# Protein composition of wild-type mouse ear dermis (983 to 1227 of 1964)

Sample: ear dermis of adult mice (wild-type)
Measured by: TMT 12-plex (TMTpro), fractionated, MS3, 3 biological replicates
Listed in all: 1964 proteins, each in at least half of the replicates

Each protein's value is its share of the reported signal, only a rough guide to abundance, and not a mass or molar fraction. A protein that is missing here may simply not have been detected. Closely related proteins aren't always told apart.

Rank	Gene	Accession	Description	Abundance (ppm)
983	Snrpd1	P62315	Small nuclear ribonucleoprotein Sm D1	110
984	Man2b1	O09159	Lysosomal alpha-mannosidase	110
985	Rac1/Rac2/Rac3	P63001	Ras-related C3 botulinum toxin substrate 1	110
986	Upf1	Q9EPU0	Regulator of nonsense transcripts 1	110
987	Naglu	O88325	Alpha-N-acetylglucosaminidase	110
988	Wbp2	P97765	WW domain-binding protein 2	110
989	Psmd14	O35593	26S proteasome non-ATPase regulatory subunit 14	110
990	H1-1	P43275	Histone H1.1	110
991	Lama5	Q61001	Laminin subunit alpha-5	110
992	Dctn1	O08788	Dynactin subunit 1	110
993	Lmnb2	P21619	Lamin-B2	110
994	Srsf6	Q3TWW8	Serine/arginine-rich splicing factor 6	110
995	Mif	P34884	Macrophage migration inhibitory factor	110
996	Spcs2	Q9CYN2	Signal peptidase complex subunit 2	110
997	Uggt1	Q6P5E4	UDP-glucose:glycoprotein glucosyltransferase 1	110
998	Ewsr1	Q61545	RNA-binding protein EWS	110
999	Csad	Q9DBE0	Cysteine sulfinic acid decarboxylase	100
1000	Arsb	P50429	Arylsulfatase B	100
1001	Samm50	Q8BGH2	Sorting and assembly machinery component 50 homolog	100
1002	Ezr	P26040	Ezrin	100
1003	Qdpr	Q8BVI4	Dihydropteridine reductase	100
1004	Echdc1	Q9D9V3	Ethylmalonyl-CoA decarboxylase	100
1005	Hacd3	Q8K2C9	Very-long-chain (3R)-3-hydroxyacyl-CoA dehydratase 3	100
1006	Cyfip1	Q7TMB8	Cytoplasmic FMR1-interacting protein 1	100
1007	Col5a3	Q9JLI2	Collagen type V alpha 3 chain	100
1008	Slc25a10	Q9QZD8	Mitochondrial dicarboxylate carrier	100
1009	Dysf	Q9ESD7	Dysferlin	100
1010	Srsf7	Q8BL97	Serine/arginine-rich splicing factor 7	100
1011	Ppt1	O88531	Palmitoyl-protein thioesterase 1	100
1012	S100a16	Q9D708	Protein S100-A16	100
1013	Cct4	P80315	T-complex protein 1 subunit delta	100
1014	Grhpr	Q91Z53	Glyoxylate reductase/hydroxypyruvate reductase	100
1015	Gstp1/Gstp2	P19157	Glutathione S-transferase P 1	100
1016	Serpinf1	P97298	Pigment epithelium-derived factor	100
1017	Rnase2b	O35292	Ribonuclease 2B	100
1018	Sub1	P11031	Activated RNA polymerase II transcriptional coactivator p15	100
1019	Pcbp2/Pcbp3	Q61990	Poly(rC)-binding protein 2	100
1020	Ckap5	A2AGT5	Cytoskeleton-associated protein 5	100
1021	Clint1	Q99KN9	Clathrin interactor 1	100
1022	A1bg	Q19LI2	Alpha-1B-glycoprotein	100
1023	Ighg2b	P01867	Immunoglobulin heavy constant gamma 2B	100
1024	Kars1	Q99MN1	Lysine--tRNA ligase	100
1025	Plin1	Q8CGN5	Perilipin-1	100
1026	Fkbp10	Q61576	Peptidyl-prolyl cis-trans isomerase FKBP10	99
1027	Eci1	P42125	Enoyl-CoA delta isomerase 1, mitochondrial	99
1028	Cct3	P80318	T-complex protein 1 subunit gamma	99
1029	Krt84	Q99M73	Keratin, type II cuticular Hb4	99
1030	Cp	Q61147	Ceruloplasmin	99
1031	Ugdh	O70475	UDP-glucose 6-dehydrogenase	99
1032	Eea1	Q8BL66	Early endosome antigen 1	99
1033	Krt83	E9Q1Y9	Keratin 83	98
1034	Lrrc59	Q922Q8	Leucine-rich repeat-containing protein 59	98
1035	Eml2	Q7TNG5	Echinoderm microtubule-associated protein-like 2	98
1036	Itga6	Q61739	Integrin alpha-6	98
1037	Tpm2	P58774	Tropomyosin beta chain	98
1038	Ndufb7	Q9CR61	NADH dehydrogenase [ubiquinone] 1 beta subcomplex subunit 7	98
1039	Rdh16/Rdh7	O54909	Retinol dehydrogenase 16	97
1040	Mical1	Q8VDP3	[F-actin]-monooxygenase MICAL1	97
1041	Dnajb11	Q99KV1	DnaJ homolog subfamily B member 11	97
1042	Cpt2	P52825	Carnitine O-palmitoyltransferase 2, mitochondrial	97
1043	Kpnb1	P70168	Importin subunit beta-1	97
1044	Gls	D3Z7P3	Glutaminase kidney isoform, mitochondrial	97
1045	Ptgr3	Q8BGC4	Prostaglandin reductase-3	96
1046	Slc1a5	P51912	Neutral amino acid transporter B(0)	96
1047	Ap1m1	P35585	AP-1 complex subunit mu-1	96
1048	Sars1	P26638	Serine--tRNA ligase, cytoplasmic	96
1049	Snrpe	P62305	Small nuclear ribonucleoprotein E	96
1050	Ap1b1	O35643	AP-1 complex subunit beta-1	96
1051	Acot13	Q9CQR4	Acyl-coenzyme A thioesterase 13	95
1052	Cse1l	Q9ERK4	Exportin-2	95
1053	Col18a1	P39061	Collagen alpha-1(XVIII) chain	95
1054	Col15a1	O35206	Collagen alpha-1(XV) chain	95
1055	Coro1a	O89053	Coronin-1A	94
1056	Myom3	A2ABU4	Myomesin-3	94
1057	Ppp2ca/Ppp2cb	P63330	Serine/threonine-protein phosphatase 2A catalytic subunit alpha isoform	94
1058	Ccdc93	Q7TQK5	Coiled-coil domain-containing protein 93	94
1059	FAM120A	Q6A0A9	Constitutive coactivator of PPAR-gamma-like protein 1	94
1060	Rcn1	Q05186	Reticulocalbin-1	94
1061	Sec24d	Q6NXL1	SEC24 homolog D, COPII coat complex component	94
1062	Erp44	Q9D1Q6	Endoplasmic reticulum resident protein 44	94
1063	Klhl41	A2AUC9	Kelch-like protein 41	93
1064	Frem2	Q6NVD0	FRAS1-related extracellular matrix protein 2	93
1065	Rpl26	P61255	Large ribosomal subunit protein uL24	93
1066	Ace	P09470	Angiotensin-converting enzyme	93
1067	Esyt2	Q3TZZ7	Extended synaptotagmin-2	93
1068	Rrbp1	Q99PL5	Ribosome-binding protein 1	93
1069	Wnk1	P83741	Serine/threonine-protein kinase WNK1	92
1070	Sntb2	Q61235	Beta-2-syntrophin	92
1071	Stt3a	P46978	Dolichyl-diphosphooligosaccharide--protein glycosyltransferase subunit STT3A	92
1072	Wdr5	P61965	WD repeat-containing protein 5	92
1073	Ptgr1	Q91YR9	Prostaglandin reductase 1	92
1074	Tmem87a	Q8BXN9	Transmembrane protein 87A	92
1075	Serpina3n	Q91WP6	Serine protease inhibitor A3N	92
1076	Fmo1	P50285	Flavin-containing monooxygenase 1	91
1077	Tpm3-rs7	D3Z2H9	Tropomyosin 3, related sequence 7	91
1078	Galk1	Q9R0N0	Galactokinase	90
1079	Tmlhe	Q91ZE0	Trimethyllysine dioxygenase, mitochondrial	90
1080	Prkacb/Prkaca	P68181	cAMP-dependent protein kinase catalytic subunit beta	89
1081	Hdlbp	Q8VDJ3	Vigilin	89
1082	Sbds	P70122	Ribosome maturation protein SBDS	89
1083	Plp1	P60202	Myelin proteolipid protein	89
1084	Rps28	P62858	Small ribosomal subunit protein eS28	89
1085	Tpd52	Q62393	Tumor protein D52	89
1086	Rps6ka1/Rps6ka3/Rps6ka2/…	P18653	Ribosomal protein S6 kinase alpha-1	89
1087	Ndufb5	Q9CQH3	NADH dehydrogenase [ubiquinone] 1 beta subcomplex subunit 5, mitochondrial	88
1088	Dhx15	O35286	ATP-dependent RNA helicase DHX15	88
1089	Oat	P29758	Ornithine aminotransferase, mitochondrial	88
1090	Gnai3	Q9DC51	Guanine nucleotide-binding protein G(i) subunit alpha-3	88
1091	Arl6ip1	Q9JKW0	ADP-ribosylation factor-like protein 6-interacting protein 1	88
1092	Bag5	Q8CI32	BAG family molecular chaperone regulator 5	88
1093	Gzmc	P08882	Granzyme C	87
1094	Rexo2	Q9D8S4	Oligoribonuclease, mitochondrial	87
1095	Txndc5	Q91W90	Thioredoxin domain-containing protein 5	87
1096	Nap1l4	Q78ZA7	Nucleosome assembly protein 1-like 4	87
1097	Nipsnap3b	Q9CQE1	Protein NipSnap homolog 3B	87
1098	Sts	P50427	Steryl-sulfatase	86
1099	Ndufa5	Q9CPP6	NADH dehydrogenase [ubiquinone] 1 alpha subcomplex subunit 5	86
1100	Prep	Q9QUR6	Prolyl endopeptidase	86
1101	Casq1	O09165	Calsequestrin-1	86
1102	Xpnpep1	Q6P1B1	Xaa-Pro aminopeptidase 1	86
1103	Pafah1b3	Q61205	Platelet-activating factor acetylhydrolase IB subunit alpha1	86
1104	Aldh1l1	Q8R0Y6	Cytosolic 10-formyltetrahydrofolate dehydrogenase	85
1105	Get3	O54984	ATPase GET3	85
1106	Twf1	Q91YR1	Twinfilin-1	85
1107	Ppih	Q9D868	Peptidyl-prolyl cis-trans isomerase H	85
1108	Myoc	O70624	Myocilin	85
1109	Ppic	P30412	Peptidyl-prolyl cis-trans isomerase C	85
1110	Myo6	Q64331	Unconventional myosin-VI	84
1111	Ehd1	Q9WVK4	EH domain-containing protein 1	84
1112	Sar1a/Sar1b	P36536	Small COPII coat GTPase SAR1A	84
1113	Mtch2	Q791V5	Mitochondrial carrier homolog 2	84
1114	Stab1	Q8R4Y4	Stabilin-1	84
1115	Cisd2	Q9CQB5	CDGSH iron-sulfur domain-containing protein 2	84
1116	Plbd1	Q8VCI0	Phospholipase B-like 1	83
1117	Anp32e	P97822	Acidic leucine-rich nuclear phosphoprotein 32 family member E	83
1118	Fbl	P35550	rRNA 2'-O-methyltransferase fibrillarin	83
1119	Acaa1a/Acaa1b	Q921H8	3-ketoacyl-CoA thiolase A, peroxisomal	83
1120	Dsc1	P55849	Desmocollin-1	83
1121	Pitpna	P53810	Phosphatidylinositol transfer protein alpha isoform	83
1122	Prpf19	Q99KP6	Pre-mRNA-processing factor 19	83
1123	Ifi47	Q61635	GTP-binding protein	82
1124	Cad	B2RQC6	Multifunctional protein CAD	82
1125	Ctnnd1	P30999	Catenin delta-1	82
1126	Mccc1	Q99MR8	Methylcrotonoyl-CoA carboxylase subunit alpha, mitochondrial	82
1127	Tfam	P40630	Transcription factor A, mitochondrial	82
1128	Ufd1	P70362	Ubiquitin recognition factor in ER-associated degradation protein 1	82
1129	Serpind1	P49182	Heparin cofactor 2	81
1130	Serpinb12	Q9D7P9	Serpin B12	81
1131	Ca2	P00920	Carbonic anhydrase 2	80
1132	Sord	Q64442	Sorbitol dehydrogenase	80
1133	Arf6	P62331	ADP-ribosylation factor 6	80
1134	Lpcat3	Q91V01	Lysophospholipid acyltransferase 5	80
1135	Ppp1r7	Q3UM45	Protein phosphatase 1 regulatory subunit 7	80
1136	Gsta3/Gsta2/Gsta1	P30115	Glutathione S-transferase A3	80
1137	Naa15	Q80UM3	N-alpha-acetyltransferase 15, NatA auxiliary subunit	79
1138	Stxbp3	Q60770	Syntaxin-binding protein 3	79
1139	Lsm2	O35900	U6 snRNA-associated Sm-like protein LSm2	79
1140	Xpo1	Q6P5F9	Exportin-1	79
1141	Ero1a	Q8R180	ERO1-like protein alpha	79
1142	Bsg	P18572	Basigin	79
1143	Plg	P20918	Plasminogen	79
1144	Chdh	Q8BJ64	Choline dehydrogenase, mitochondrial	78
1145	Hmgcs2	P54869	Hydroxymethylglutaryl-CoA synthase, mitochondrial	78
1146	Clec3a	Q9EPW4	C-type lectin domain family 3 member A	78
1147	Dhrs1	Q99L04	Dehydrogenase/reductase SDR family member 1	78
1148	Anxa3	O35639	Annexin A3	78
1149	Copb2	O55029	Coatomer subunit beta'	78
1150	Tpd52l2	Q9CYZ2	Tumor protein D54	78
1151	Rala	P63321	Ras-related protein Ral-A	78
1152	Ranbp2	Q9ERU9	E3 SUMO-protein ligase RanBP2	77
1153	Cenpv	Q9CXS4	Centromere protein V	77
1154	Atl3	Q91YH5	Atlastin-3	77
1155	Supt16h	Q920B9	FACT complex subunit SPT16	76
1156	Caprin1	Q60865	Caprin-1	76
1157	Tor1aip1	Q921T2	Torsin-1A-interacting protein 1	76
1158	Cnbp	P53996	CCHC-type zinc finger nucleic acid binding protein	76
1159	Serbp1	Q9CY58	SERPINE1 mRNA-binding protein 1	76
1160	Trim28	Q62318	Transcription intermediary factor 1-beta	76
1161	Pspc1	Q8R326	Paraspeckle component 1	76
1162	Clybl	Q8R4N0	Citramalyl-CoA lyase, mitochondrial	76
1163	Grep1	A0A0J9YVH6	Glycine rich extracellular protein 1	75
1164	Atp13a1	Q9EPE9	Endoplasmic reticulum transmembrane helix translocase	75
1165	Samhd1	Q60710	Deoxynucleoside triphosphate triphosphohydrolase SAMHD1	75
1166	Psme1	P97371	Proteasome activator complex subunit 1	75
1167	Aacs	Q9D2R0	Acetoacetyl-CoA synthetase	75
1168	Gltp	Q9JL62	Glycolipid transfer protein	75
1169	Txnl1	Q8CDN6	Thioredoxin-like protein 1	75
1170	Cul4a	Q3TCH7	Cullin-4A	75
1171	Adam10	O35598	Disintegrin and metalloproteinase domain-containing protein 10	74
1172	Nt5c3a	Q9D020	Cytosolic 5'-nucleotidase 3A	74
1173	Stt3b	Q3TDQ1	Dolichyl-diphosphooligosaccharide--protein glycosyltransferase subunit STT3B	74
1174	Dpm1	O70152	Dolichol-phosphate mannosyltransferase subunit 1	73
1175	Mtnd5	P03921	NADH-ubiquinone oxidoreductase chain 5	73
1176	Gars1	Q9CZD3	Glycine--tRNA ligase	73
1177	Ipo5	Q8BKC5	Importin-5	73
1178	Tm9sf2	P58021	Transmembrane 9 superfamily member 2	73
1179	Chp1	P61022	Calcineurin B homologous protein 1	73
1180	Ndufv2	Q9D6J6	NADH dehydrogenase [ubiquinone] flavoprotein 2, mitochondrial	73
1181	Hnrnpdl	Q9Z130	Heterogeneous nuclear ribonucleoprotein D-like	72
1182	Pccb	Q99MN9	Propionyl-CoA carboxylase beta chain, mitochondrial	72
1183	Capza2	P47754	F-actin-capping protein subunit alpha-2	72
1184	Serpina3i	D3Z450	Serine (or cysteine) peptidase inhibitor, clade A, member 3I	72
1185	Slc29a1	Q9JIM1	Equilibrative nucleoside transporter 1	72
1186	Cox6c	Q9CPQ1	Cytochrome c oxidase subunit 6C	72
1187	Psmc6	P62334	26S proteasome regulatory subunit 10B	72
1188	Fkbp11	Q9D1M7	Peptidyl-prolyl cis-trans isomerase FKBP11	72
1189	Bcat2	O35855	Branched-chain-amino-acid aminotransferase, mitochondrial	71
1190	Arcn1	Q5XJY5	Coatomer subunit delta	71
1191	Col4a6	B1AVK5	Collagen, type IV, alpha 6	71
1192	Aldh7a1	Q9DBF1	Alpha-aminoadipic semialdehyde dehydrogenase	71
1193	Enpp1	P06802	Ectonucleotide pyrophosphatase/phosphodiesterase family member 1	71
1194	Ltbp1	Q8CG19	Latent-transforming growth factor beta-binding protein 1	71
1195	Cotl1	Q9CQI6	Coactosin-like protein	71
1196	Ctbp2	P56546	C-terminal-binding protein 2	71
1197	B2m	P01887	Beta-2-microglobulin	71
1198	Cox7c	P17665	Cytochrome c oxidase subunit 7C, mitochondrial	71
1199	Man2a1	P27046	Alpha-mannosidase 2	70
1200	Cr1l	Q64735	Complement component receptor 1-like protein	70
1201	Hibch	Q8QZS1	3-hydroxyisobutyryl-CoA hydrolase, mitochondrial	70
1202	Gpnmb	Q99P91	Transmembrane glycoprotein NMB	70
1203	Otub1	Q7TQI3	Ubiquitin thioesterase OTUB1	70
1204	Acaca	Q5SWU9	Acetyl-CoA carboxylase 1	70
1205	Scamp2	Q9ERN0	Secretory carrier-associated membrane protein 2	70
1206	P4ha1	Q60715	Prolyl 4-hydroxylase subunit alpha-1	70
1207	Pck2	Q8BH04	Phosphoenolpyruvate carboxykinase [GTP], mitochondrial	69
1208	Rtn2	O70622	Reticulon-2	69
1209	Apcs	P12246	Serum amyloid P-component	69
1210	Aldoc	P05063	Fructose-bisphosphate aldolase C	69
1211	Erap1	Q9EQH2	Endoplasmic reticulum aminopeptidase 1	68
1212	Bag1	Q60739	BAG family molecular chaperone regulator 1	68
1213	Tgm3	Q08189	Protein-glutamine gamma-glutamyltransferase E	68
1214	Pdxk	Q8K183	Pyridoxal kinase	68
1215	Vrk1	Q80X41	Serine/threonine-protein kinase VRK1	68
1216	Cpt1a	P97742	Carnitine O-palmitoyltransferase 1, liver isoform	68
1217	Ncbp1	Q3UYV9	Nuclear cap-binding protein subunit 1	68
1218	Mvp	Q9EQK5	Major vault protein	68
1219	Serpina1b	P22599	Alpha-1-antitrypsin 1-2	67
1220	Dlg1	Q811D0	Disks large homolog 1	67
1221	Tm9sf4	Q8BH24	Transmembrane 9 superfamily member 4	67
1222	Rab22a	P35285	Ras-related protein Rab-22A	67
1223	Ppid	Q9CR16	Peptidyl-prolyl cis-trans isomerase D	67
1224	Ube2i	P63280	SUMO-conjugating enzyme UBC9	67
1225	Slc12a2	P55012	Solute carrier family 12 member 2	67
1226	Sec13	Q9D1M0	Protein SEC13 homolog	67
1227	Lrpprc	Q6PB66	Leucine-rich PPR motif-containing protein, mitochondrial	67